Title: FHL2 (Four and a half LIM domains protein 2) in Bos taurus

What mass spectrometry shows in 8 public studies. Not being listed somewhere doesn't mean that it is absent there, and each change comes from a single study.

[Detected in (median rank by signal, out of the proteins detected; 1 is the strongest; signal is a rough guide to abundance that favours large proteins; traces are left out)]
* myoblasts; no. 240 of 4800 (1 study)
* granulosa cells; no. 490 of 4100 (1 study)
* endometrial epithelial cells; no. 500 of 1700 (1 study)
* anterior pituitary; no. 1900 of 3800 (1 study)
* rumen epithelium; no. 1700 of 3000 (1 study)
* kidney; no. 2300 of 5200 (1 study)

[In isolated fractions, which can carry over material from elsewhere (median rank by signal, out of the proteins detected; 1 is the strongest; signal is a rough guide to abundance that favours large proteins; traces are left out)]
* ovarian medulla, decellularized extracellular matrix; no. 230 of 2200 (1 study)
* heart, mitochondria; no. 330 of 3500 (1 study)
* ovarian cortex, decellularized extracellular matrix; no. 250 of 1900 (1 study)
* endometrium, decellularized extracellular matrix; no. 410 of 1900 (1 study)
* oviduct, decellularized extracellular matrix; no. 730 of 2500 (1 study)

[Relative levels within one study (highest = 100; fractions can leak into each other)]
* ovarian medulla decellularized extracellular matrix 100, ovarian cortex decellularized extracellular matrix 86, endometrium decellularized extracellular matrix 43, oviduct decellularized extracellular matrix 21

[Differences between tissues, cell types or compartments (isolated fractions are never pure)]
* Bos taurus decellularized extracellular matrix; endometrium vs oviduct: 1.8× higher (n=10)